## CTSB (Cathepsin B), Canis lupus [E2R6Q7]

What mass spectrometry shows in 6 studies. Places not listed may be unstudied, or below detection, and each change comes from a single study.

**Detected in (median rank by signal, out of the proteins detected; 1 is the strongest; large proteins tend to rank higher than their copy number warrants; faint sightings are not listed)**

endothelial colony-forming cells; #160 of 7200 (1 study)
cerebrospinal fluid; #240 of 1000 (1 study)
mammary tumor; #850 of 2000 (1 study)

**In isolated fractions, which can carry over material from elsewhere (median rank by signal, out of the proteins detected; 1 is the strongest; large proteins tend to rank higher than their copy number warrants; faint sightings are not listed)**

adipose-derived mesenchymal stem cells, culture medium; #78 of 770 (1 study)
MDCK cells, extracellular vesicles; #170 of 780 (1 study)
cerebrospinal fluid, depleted of abundant proteins; #280 of 1100 (1 study)
cerebrospinal fluid, SEC fraction 5; #300 of 1200 (1 study)
distal colon, mucus; #1000 of 3600 (1 study)

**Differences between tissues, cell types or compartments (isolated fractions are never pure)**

pooled cerebrospinal fluid from dogs | SEC fraction 3 (EV-enriched) vs intact CSF | 26x lower (n=3)
pooled cerebrospinal fluid from dogs | SEC fraction 3 vs SEC fraction 5 | 23x lower (n=3)